## Fully fed versus unfed Ixodes ricinus nymph midgut [1-173 of 347]

Midguts were taken from Ixodes ricinus nymphs that had fed to repletion on a host and compared with midguts of unfed nymphs. At full engorgement the midgut is distended with blood and its epithelial cells are actively taking up and digesting host proteins. Protein names for many tick sequences are putative, based on transcriptome homology.

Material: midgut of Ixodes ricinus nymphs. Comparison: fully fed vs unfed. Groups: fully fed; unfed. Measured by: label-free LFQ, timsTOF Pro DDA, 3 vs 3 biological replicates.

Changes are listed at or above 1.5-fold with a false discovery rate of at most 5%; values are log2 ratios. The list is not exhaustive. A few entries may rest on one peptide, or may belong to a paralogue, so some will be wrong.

Of 702 proteins tested, 117 were higher and 230 lower in “fully fed” than in “unfed”.

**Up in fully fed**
Putative sulfotransferase (V5IJN6): +5.0; Putative lipid storage (V5HHZ2): +4.7; ATP-citrate synthase (V5I497): +4.7; putative transaldolase SAMPLES: mean_LFQ_UF_n-16, mean_LFQ_FF_n-21, mean_LFQ_14AD_n-21, mean_LFQ_4wAD_n-22 (Irseq_937782): +4.5; Clathrin heavy chain (V5GY25): +4.1; Lysine ketoglutarate reductase (A0A147BX28): +3.8; Putative sorting nexin isoform 1 protein (V5HUE2): +3.8; Putative metalloexopeptidase (A0A0K8R3X9): +3.6; seqSigP-1195618: +3.4; Putative antigen b membrane protein (A0A147BMG4): +3.4; Putative conserved secreted protein (V5ICT5): +3.4; Calreticulin (A0A0K8RN83): +3.4; Putative 2-oxoglutarate dehydrogenase e1 subunit (V5I1X1): +3.2; putative peritrophic membrane chitin binding protein (JAP70808.1): +3.1; Heat shock protein 83 (A0A0K8RGG2): +3.0; putative sorting nexin snx6/tfaf2 SAMPLES: mean_LFQ_UF_n-18, mean_LFQ_2D_n-21, mean_LFQ_FF_n-21, mean_LFQ_14AD_n-19, mean_LFQ_4wAD_n-19 (Irseq_811131): +3.0; putative glycine/serine hydroxymethyltransferase, partial (JAP72804.1): +2.9; Putative conserved secreted protein (V5HTM7): +2.7; putative asparaginyl peptidase, partial (JAP72989.1): +2.7; Putative myosin essential light chain ef-hand protein superfamily (A0A0K8R3E7): +2.7; putative mitochondrial adp/atp carrier (JAP72879.1): +2.6; putative influenza virus ns1a-binding protein SAMPLES: mean_LFQ_UF_n-18, mean_LFQ_2D_n-19, mean_LFQ_FF_n-21, mean_LFQ_14AD_n-19, mean_LFQ_4wAD_n-19 (Irseq_843373): +2.6; Probable methylmalonate-semialdehyde dehydrogenase (V5IF88): +2.5; Putative peritrophic membrane chitin binding protein (V5IES6): +2.5.
Protein disulfide-isomerase (A0A0K8R3S4): +2.4; Putative ml domain protein (A0A0K8RNX9): +2.4; putative cyclopropane fatty acid synthase, partial (JAP74551.1): +2.4; Putative vigilin (V5HQC5): +2.3; Glutathione peroxidase (B6V3B5): +2.2; putative rab gtpase family 1 includes the protein ypt1 SAMPLES: mean_LFQ_UF_n-18, mean_LFQ_2D_n-19, mean_LFQ_FF_n-21, mean_LFQ_14AD_n-20, mean_LFQ_4wAD_n-20 (Irseq_983497): +2.2; Heme-inducible glutathione S-transferase (GST1): +2.2; Putative cathepsin b (V5HDT5): +2.2; putative conserved secreted protein precursor, partial (JAP75129.1): +2.1; Putative diacetyl reductase/l-xylulose reductase (A0A0K8RFP6): +2.1; putative aldh family 1and 2 SAMPLES: mean_LFQ_UF_n-23, mean_LFQ_2D_n-23, mean_LFQ_FF_n-26, mean_LFQ_14AD_n-26, mean_LFQ_4wAD_n-26 (Irseq_1039410): +2.0; putative 5'-phosphoribosylglycinamide formyltransferase (JAP72036.1): +2.0; putative vacuolar h+-atpase v1 sector subunit b (JAP72892.1): +2.0; Irseq_956607: +2.0; Putative amino acid transporter (A0A0K8R390): +1.9; putative cathepsin b - signalP detected SAMPLES: mean_LFQ_UF_n-20, mean_LFQ_2D_n-20, mean_LFQ_FF_n-22, mean_LFQ_14AD_n-21, mean_LFQ_4wAD_n-21 (Irseq_780802): +1.9; Putative biotinidase and vanin (A0A147BSS4): +1.9; putative chymotrypsin-c precursor, partial (JAP70806.1): +1.9; putative fatty acid oxidation complex SAMPLES: mean_LFQ_UF_n-17, mean_LFQ_2D_n-16, mean_LFQ_FF_n-19, mean_LFQ_14AD_n-18, mean_LFQ_4wAD_n-17 (seqSigP-1105432): +1.8; Moesin/ezrin/radixin homolog 1 (A0A090XC63): +1.8; putative nad-dependent malate dehydrogenase SAMPLES: mean_LFQ_UF_n-19, mean_LFQ_2D_n-20, mean_LFQ_FF_n-21, mean_LFQ_14AD_n-19, mean_LFQ_4wAD_n-19 (Irseq_1038832): +1.8; hypothetical protein, partial (JAP71189.1): +1.7; putative vitellogenin-1 - signalP detected SAMPLES: mean_LFQ_UF_n-19, mean_LFQ_FF_n-21, mean_LFQ_14AD_n-22, mean_LFQ_4wAD_n-23 (seqSigP-1056692): +1.7; putative dihydropteridine reductase dhpr/qdpr SAMPLES: mean_LFQ_UF_n-18, mean_LFQ_FF_n-20, mean_LFQ_14AD_n-20, mean_LFQ_4wAD_n-20 (Irseq_686704): +1.7.
Conserved secreted protein precursor SAMPLES: mean_LFQ_UF_n-19, mean_LFQ_2D_n-19, mean_LFQ_FF_n-21, mean_LFQ_14AD_n-21, mean_LFQ_4wAD_n-20 (seqSigP-1101702): +1.7; 40S ribosomal protein S3a (A0A0K8RKF6): +1.7; Irseq_778231: +1.7; Sacchrp_dh_NADP domain-containing protein (A0A0K8RC39): +1.7; putative neutral alpha-glucosidase c - signalP detected SAMPLES: mean_LFQ_UF_n-17, mean_LFQ_2D_n-18, mean_LFQ_FF_n-19, mean_LFQ_4wAD_n-18 (seqSigP-787190): +1.7; putative inactive selenide - probable fragment SAMPLES: mean_LFQ_UF_n-18, mean_LFQ_2D_n-20, mean_LFQ_FF_n-20, mean_LFQ_14AD_n-19, mean_LFQ_4wAD_n-19 (Irseq_976160): +1.7; seqSigP-830581: +1.6; putative vesicle coat complex copi alpha subunit (JAP75608.1): +1.6; putative phosphoglycerate kinase SAMPLES: mean_LFQ_UF_n-18, mean_LFQ_2D_n-18, mean_LFQ_FF_n-20, mean_LFQ_14AD_n-19, mean_LFQ_4wAD_n-19 (Irseq_995040): +1.6; Glutamine synthetase (V5HHJ9): +1.6.

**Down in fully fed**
Uncharacterized protein (A0A0K8RQW7): -5.9; putative cytotoxin - signalP detected SAMPLES: mean_LFQ_UF_n-23, mean_LFQ_2D_n-19, mean_LFQ_FF_n-19, mean_LFQ_14AD_n-23, mean_LFQ_4wAD_n-22 (seqSigP-636763): -4.1; Putative salivary kunitz domain protein (A0A147BW46): -3.5; Ribonucloprotein (A0A0K8RLH7): -3.2; Conserved secreted protein precursor SAMPLES: mean_LFQ_UF_n-21, mean_LFQ_2D_n-20, mean_LFQ_FF_n-18 (seqSigP-940756): -3.1; putative sulfotransferase (JAP71123.1): -3.0; hypothetical protein (JAP70032.1): -2.9; Putative cell-matrix adhesion (V5GX27): -2.8; putative secreted protein (JAP73906.1): -2.8; Putative rna-binding protein hnrnp-m (A0A147BHT0): -2.7; Putative splicing factor proline-and glutamine-rich (V5HZA2): -2.6; Putative prohibitins and stomatins of the pid superfamily (V5HYR3): -2.6; Putative actin-binding lim zn-finger protein limatin involved in axon guidance (V5HPS8): -2.5; putative ubiquinone oxidoreductase ndufa8/pgiv/19 kda subunit (JAP71829.1): -2.4; putative nad+ adp-ribosyltransferase - probable fragment SAMPLES: mean_LFQ_UF_n-19, mean_LFQ_FF_n-16 (Irseq_958027): -2.4; putative ras gtpase-activating protein-binding protein 2-like isoform x3 (JAP69727.1): -2.3; Putative neurofilament heavy polypeptide (V5HNV8): -2.3; Putative cellular response to hypoxia (V5H035): -2.3; Histone H2B (V5I1T0): -2.3; Putative glutaredoxin (A0A0K8RKK9): -2.3; putative glutathione s-transferase SAMPLES: mean_LFQ_UF_n-20, mean_LFQ_FF_n-17, mean_LFQ_14AD_n-19, mean_LFQ_4wAD_n-20 (Irseq_666776): -2.2; Putative cytochrome c (A0A0K8RCH0): -2.2; Irseq_874233: -2.1; Putative nucleolar (V5ICU1): -2.1.
Putative death-associated protein 1 (V5HKX7): -2.1; Putative ankyrin (V5HI29): -2.0; Ferritin (A0A0K8RA47): -2.0; Putative plasminogen activator inhibitor 1 rna-binding protein (A0A6B0VC84): -2.0; Beta-N-acetylhexosaminidase (V5HIZ5): -2.0; Putative ribosomal protein l26 (A0A090X8D5): -1.9; Putative tho complex subunit 4 (V5HQ82): -1.9; Putative long chain fatty acid acyl-coa ligase (A0A0K8R9X1): -1.9; putative u2 snrnp splicing factor small subunit (JAB80468.1): -1.9; Putative ubiquitin-conjugating enzyme e2 (A0A0K8RBW6): -1.9; Peptidyl-prolyl cis-trans isomerase (V5IHW2): -1.9; Putative phosphatidylethanolamine-binding protein 1 (A0A0K8R2W1): -1.9; Integrin beta (V5IFB6): -1.9; Cytochrome b-c1 complex subunit Rieske, mitochondrial (V5IFS7): -1.9; Putative rna-binding protein (A0A6B0VB44): -1.9; Putative macrophage migration inhibitory factor (A0A0K8RC31): -1.8; eIF-4F 25 kDa subunit (V5HW66): -1.8; Putative medium-chain acyl-coa dehydrogenase (A0A0K8RJ68): -1.7; putative ribosomal protein l8 SAMPLES: mean_LFQ_UF_n-22, mean_LFQ_2D_n-24, mean_LFQ_FF_n-20, mean_LFQ_14AD_n-16, mean_LFQ_4wAD_n-17 (Irseq_1021504): -1.7; Putative low-density lipoprotein receptor-related protein 1b (V5H237): -1.7; Irseq_925079: -1.7; Putative hydroxyacylglutathione hydrolase (A0A0K8RKN6): -1.7; putative m20 domain-containing peptidase (JAP70165.1): -1.6; Putative alternative splicing factor (V5I0Y3): -1.6.
Putative histone h1 (A0A0K8RAB8): -1.6; Putative thioredoxin-like protein (A0A0K8RNS1): -1.5; putative tropomyosin isoform x11 SAMPLES: mean_LFQ_UF_n-22, mean_LFQ_2D_n-21, mean_LFQ_FF_n-20, mean_LFQ_14AD_n-19, mean_LFQ_4wAD_n-19 (Irseq_757946): -1.5; putative atp synthase subunit d ixodes ricinus SAMPLES: mean_LFQ_UF_n-23, mean_LFQ_2D_n-23, mean_LFQ_FF_n-21, mean_LFQ_14AD_n-19, mean_LFQ_4wAD_n-19 (Irseq_948913): -1.5; Putative nidogen (V5ICX2): -1.5; Putative very long-chain specific acyl-coa dehydrogenase mitochondrial-like protein (A0A147BTT7): -1.5; putative mitochondrial import inner membrane transloc SAMPLES: mean_LFQ_UF_n-19, mean_LFQ_2D_n-19, mean_LFQ_FF_n-18 (Irseq_650199): -1.5; putative heat shock protein (JAP75366.1): -1.5; 40S ribosomal protein S23 (A0A0K8RC33): -1.4.

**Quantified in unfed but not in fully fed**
Uncharacterized protein (A0A6B0UQY0): 3/3 replicates; putative secreted protein precursor, partial (JAP74853.1): 3/3 replicates; Putative microplusin (A0A6B0US26): 3/3 replicates; putative neural cell adhesion molecule l1 - probable fragment SAMPLES: mean_LFQ_UF_n-22, mean_LFQ_2D_n-19 (Irseq_638533): 3/3 replicates; Preprodefensin (Q7YXK5): 3/3 replicates; Putative deoxyhypusine synthase (A0A0K8RJK0): 3/3 replicates; Putative glycine rich protein (A0A0K8RL09): 3/3 replicates; Protein tyrosine phosphatase (A0A6B0UWN3): 3/3 replicates; Putative cuticle protein 64 (V5HXT3): 3/3 replicates; Putative intracellular cholesterol transport (V5I484): 3/3 replicates; putative secreted salivary gland peptide (JAP70335.1): 3/3 replicates.
Putative tick cistatins 1 (V5IGM5): 3/3 replicates; Hypothetical secreted protein SAMPLES: mean_LFQ_UF_n-20 (seqSigP-622581): 3/3 replicates; putative neurexin iii-alpha, partial (JAP72458.1): 3/3 replicates; putative protein - signalP detected - 3 predicted membrane helices SAMPLES: mean_LFQ_UF_n-20, mean_LFQ_2D_n-17 (Irseq_741641): 3/3 replicates; Complex III subunit VII (A0A0K8RNJ8): 3/3 replicates; Putative adhesion-type protein (A0A6B0VFF1): 3/3 replicates; putative eukaryotic translation initiation factor 4e binding protein - probable fragment - 10 OH-glycosylation sites SAMPLES: mean_LFQ_UF_n-19, mean_LFQ_2D_n-19 (Irseq_902451): 3/3 replicates; putative protein - signalP detected SAMPLES: mean_LFQ_UF_n-19, mean_LFQ_14AD_n-19, mean_LFQ_4wAD_n-20 (Irseq_1038083): 3/3 replicates; putative protein - signalP detected SAMPLES: mean_LFQ_UF_n-19, mean_LFQ_2D_n-18 (seqSigP-679460): 3/3 replicates; putative microplusin preprotein ixodes ricinus - signalP detected SAMPLES: mean_LFQ_UF_n-19 (seqSigP-700143): 3/3 replicates; Putative collagen alpha chain type iv (A0A0K8RPP2): 3/3 replicates.
putative neural cell adhesion molecule l1, partial (JAP74331.1): 3/3 replicates; Putative cuticular protein (A0A0K8RP08): 3/3 replicates; RNA-binding protein 8A (A0A0K8R9G0): 3/3 replicates; Putative antigen 5 protein (A0A0K8RPZ8): 3/3 replicates; Putative pgfg repeat protein (A0A0K8RHD9): 3/3 replicates; Putative nucleolar and coiled-body phosphoprotein 1 (V5HXI6): 3/3 replicates; Putative basic tail protein (A0A0K8RH26): 3/3 replicates; Putative secreted protein (V5GM17): 3/3 replicates; putative histone 2a (JAP73105.1): 3/3 replicates; putative cytotoxin - signalP detected SAMPLES: mean_LFQ_UF_n-19 (seqSigP-1049489): 3/3 replicates; Putative mam domain protein (V5HNY8): 3/3 replicates.
putative cystatin-2 precursor, partial (JAP74937.1): 3/3 replicates; putative secreted protein, partial (JAP74042.1): 3/3 replicates; Putative zinc-binding protein of the histidine triad hit family (A0A0K8R5P4): 3/3 replicates; Putative phosphoglucomutase (V5H0V0): 3/3 replicates; 60S ribosomal protein L32 (rpl32): 3/3 replicates; urocanate hydratase (A0A147BLE5): 3/3 replicates; Putative lamin b receptor (A0A147BGY7): 3/3 replicates; Fumarylacetoacetase (V5GES3): 3/3 replicates; putative dihydrofolate reductase (JAP72710.1): 3/3 replicates; Putative nuclease sensitive element-binding protein (V5IJP4): 3/3 replicates; Putative ml domain-containing protein (V5GNQ9): 3/3 replicates.
putative histone h2b SAMPLES: mean_LFQ_UF_n-18 (Irseq_1019059): 3/3 replicates; putative cell adhesion molecule, partial (JAP70560.1): 3/3 replicates; putative villin headpiece vhp domain-containing protein, partial (JAB74987.1): 3/3 replicates; 26S proteasome non-ATPase regulatory subunit 1 (V5I160): 3/3 replicates; putative microplusin SAMPLES: mean_LFQ_UF_n-18, mean_LFQ_2D_n-17 (Irseq_1047219): 3/3 replicates; putative sorbin and sh3 domain-containing protein, partial (JAP71407.1): 3/3 replicates; putative proteasome assembly chaperone (JAP70299.1): 3/3 replicates; Putative til domain protein (A0A0K8RMJ2): 3/3 replicates; putative glycogen phosphorylase (JAP73014.1): 3/3 replicates; putative cysteinyl peptidase - signalP detected SAMPLES: mean_LFQ_UF_n-18 (seqSigP-1008168): 3/3 replicates; putative p8 nuclear protein (JAP74045.1): 3/3 replicates.
60S ribosomal protein L35a (A0A0K8R3G6): 3/3 replicates; Putative gamma-interferon inducible lysosomal thiol reductase (V5HBD3): 3/3 replicates; Putative prefoldin subunit 1 (A0A0K8RMB6): 3/3 replicates.

Among the largest increases are a sulfotransferase (31-fold), a lipid storage protein (26-fold), ATP-citrate synthase (25-fold) and transaldolase, pointing to active lipid and carbohydrate metabolism during engorgement, together with a metalloexopeptidase, an asparaginyl peptidase and peritrophic membrane chitin-binding proteins. Preprodefensin, microplusin and a tick cystatin were not detected in fully fed midguts. Because the fully fed gut is filled with blood, some host-derived material may be present in these samples.